== cdaa (Cytidine deaminase) in Danio rerio ==

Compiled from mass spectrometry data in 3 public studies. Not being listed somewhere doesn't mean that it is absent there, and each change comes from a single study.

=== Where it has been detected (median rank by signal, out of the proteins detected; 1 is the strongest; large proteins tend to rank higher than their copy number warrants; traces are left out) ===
• gastrointestinal tract — rank 650 of 1700 (1 study)
• sperm — rank 3100 of 4700 (1 study)
• larval trunk — rank 3500 of 5700 (1 study)